CTHT_0004450 – UNC-45/Cro1/She4 central domain-containing protein in Chaetomium thermophilum

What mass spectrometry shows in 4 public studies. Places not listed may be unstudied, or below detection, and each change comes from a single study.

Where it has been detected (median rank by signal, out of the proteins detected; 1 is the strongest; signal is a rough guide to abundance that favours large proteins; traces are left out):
- cultured cells; #94 of 5000 (1 study)
- mycelium; #1300 of 3700 (1 study)

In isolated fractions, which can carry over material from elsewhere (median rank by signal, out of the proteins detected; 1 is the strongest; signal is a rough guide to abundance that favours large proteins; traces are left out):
- cultured cells, high-molecular-weight SEC fractions; #660 of 3000 (1 study)

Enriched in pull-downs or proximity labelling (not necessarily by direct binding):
- anti-FLAG pull-downs from Chaetomium thermophilum membranes | SND3-TwinStrep/CCDC47-FLAG pull-down vs wild-type control pull-down | quantified only in SND3/CCDC47 IP (n=4)
- ribosome-pellet fraction of anti-FLAG pull-downs from Chaetomium thermophilum membranes | SND3-TwinStrep/CCDC47-FLAG pull-down vs wild-type control pull-down, both in the ribosome-pellet fraction | quantified only in SND3/CCDC47 pellet (n=4)